## NELFE, Negative elongation factor E, Sus scrofa

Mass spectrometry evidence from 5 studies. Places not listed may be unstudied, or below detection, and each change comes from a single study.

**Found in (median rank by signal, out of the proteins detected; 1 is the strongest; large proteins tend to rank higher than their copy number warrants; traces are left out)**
- granulosa cells | no. 1800 of 4300 (1 study)
- pancreas | no. 3600 of 6500 (2 studies, 2800 to 4400)
- pancreatic ductal organoids | no. 4100 of 8300 (1 study)
- anterior pituitary cells | no. 3800 of 6400 (1 study)